== Rattus norvegicus Cytochrome c oxidase subunit 7A2, mitochondrial (Cox7a2) ==

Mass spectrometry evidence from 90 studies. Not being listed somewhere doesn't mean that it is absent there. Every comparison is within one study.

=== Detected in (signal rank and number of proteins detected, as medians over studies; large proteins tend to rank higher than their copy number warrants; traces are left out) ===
kidney tubules — #67 of 5900 (1 study)
glomerulus — #99 of 6200 (1 study)
atrial cardiomyocytes — #170 of 4400 (1 study)
left ventricle — #220 of 5400 (1 study)
left atrium — #250 of 5600 (1 study)
primary hepatocytes — #160 of 2200 (1 study)
cerebellum molecular layer — #280 of 5100 (1 study)
heart left ventricle — #210 of 3000 (6 studies, 55 to 830)
cerebellar white matter — #270 of 4900 (1 study)
right ventricle — #220 of 3200 (2 studies, 100 to 340)
right atrium — #310 of 5700 (1 study)
heart ventricle — #200 of 2100 (1 study)
heart — #210 of 2100 (14 studies, middle half 140 to 320)
muscle — #180 of 1400 (1 study)
spinal cord — #380 of 5500 (4 studies, 93 to 820)
kidney — #350 of 4000 (6 studies, 220 to 880)
spinal dorsal horn — #280 of 1700 (1 study)
testis — #390 of 3000 (4 studies, 340 to 1100)
gastrocnemius muscle — #170 of 400 (1 study)
brain — #460 of 2800 (7 studies, 230 to 1200)
bone marrow mesenchymal stromal cells — #760 of 7300 (1 study)
skeletal muscle — #490 of 2600 (2 studies, 190 to 790)
trigeminal ganglion — #720 of 4800 (1 study)
neocortex — #600 of 3300 (1 study)
lung — #870 of 5100 (3 studies, 580 to 2800)
liver — #680 of 3000 (12 studies, middle half 530 to 700)
submandibular gland — #860 of 4700 (1 study)
INS-1 cells — #860 of 4600 (1 study)
cerebral cortex — #800 of 3900 (1 study)
PC12 cells — #770 of 3600 (1 study)
INS-1E cells — #1000 of 6300 (2 studies, 750 to 1300)
INS-1 832/13 cells — #900 of 3200 (1 study)
cortical neurons — #1100 of 4700 (1 study)
colon — #690 of 1800 (1 study)
cardiomyocytes — #900 of 3000 (3 studies, 500 to 3700)
thymus — #1100 of 3800 (1 study)
hippocampus — #1200 of 4600 (8 studies, middle half 400 to 2100)
oligodendrocyte precursor cells — #1100 of 3400 (1 study)
biotube graft — #790 of 1600 (1 study)
astrocytes — #1200 of 3700 (1 study)
spleen — #1100 of 2600 (1 study)
frontal cortex — #1900 of 5800 (2 studies, 520 to 3400)
nucleus accumbens — #2100 of 5900 (2 studies, 1600 to 2600)
cardiac fibroblasts — #1600 of 2800 (1 study)
lateral septum — #2000 of 3800 (1 study)
ovary — #1600 of 2300 (1 study)
medial prefrontal cortex — #2500 of 4500 (1 study)
medial amygdala — #2500 of 4500 (1 study)
NR8383 cells — #3500 of 6000 (1 study)
neurointermediate lobe of pituitary — #3900 of 7000 (1 study)
primitive heart tube — #4100 of 7100 (1 study)

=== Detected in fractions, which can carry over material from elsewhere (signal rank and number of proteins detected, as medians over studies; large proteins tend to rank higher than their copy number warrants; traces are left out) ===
right ventricle, mitochondria — #49 of 2500 (1 study)
INS-1E cells, nucleus — #470 of 9300 (1 study)
kidney, mitochondria — #170 of 810 (1 study)
striatum, membranes — #310 of 2400 (1 study)
liver, microsomes — #620 of 5400 (1 study)
spermatids, manchette — #380 of 1700 (1 study)
INS-1E cells, membranes — #900 of 9300 (1 study)

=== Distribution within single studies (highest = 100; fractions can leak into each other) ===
heart 100, skeletal muscle 49, brain 37, kidney 31, down to spleen 3
kidney 100, skeletal muscle 80, testis 54, lung 14
microvascular fragment spheroids 100, tumor cell spheroids 93, angiotumoroids 24
fractions of INS-1E cells: nucleus 100, whole 38, membranes 28, cytoplasm 2

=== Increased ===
ZSF1 obese HFpEF vs WKY control [liver of rats]: 2× (n=5)

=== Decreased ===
angiotumoroid (tumor cells plus microvascular fragments) vs tumor cell spheroid [angiotumoroids of primary rat breast tumor cells co-cultured with adipose-derived microvascular fragments in low-attachment culture vs spheroids of primary rat breast tumor cells grown in low-attachment culture]: 3.8× (n=4)
angiotumoroid (tumor cells plus microvascular fragments) vs microvascular fragment spheroid [angiotumoroids of primary rat breast tumor cells co-cultured with adipose-derived microvascular fragments in low-attachment culture vs spheroids of rat adipose-derived microvascular fragments grown in low-attachment culture]: 4.1× (n=4)
Tbx18 transduction vs GFP transduction [neonatal rat ventricular myocytes in culture]: 1.4× (n=5)

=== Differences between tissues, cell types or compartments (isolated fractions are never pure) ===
brain vs liver [Rattus norvegicus]: 1.7× higher (n=3)
cardiac fibroblasts vs cardiomyocytes [Rattus norvegicus]: 3.4× lower (n=3)
defect callus with scaffold vs contralateral bone, diabetic rats, 21 days [femoral bone tissue of rats]: 2× higher (n=4)
cytoplasm vs total lysate [Rattus norvegicus INS-1E cells]: 26× lower (n=3)
membrane fraction vs total lysate [Rattus norvegicus INS-1E cells]: 1.6× lower (n=3)
nucleus vs total lysate [Rattus norvegicus INS-1E cells]: 2.5× higher (n=3)
kidney vs lung [Rattus norvegicus]: 7× higher (n=8, technical repeats)
left atrium vs left ventricle [heart tissue of rats]: 1.7× lower (n=3)
liver vs brain [Rattus norvegicus]: 2.5× lower (n=8, technical repeats)
lung vs kidney [Rattus norvegicus]: 7.8× lower (n=4)
skeletal muscle vs liver, both fresh frozen [Rattus norvegicus]: 3.8× higher (n=4)
testis vs kidney [Rattus norvegicus]: 1.8× lower (n=4)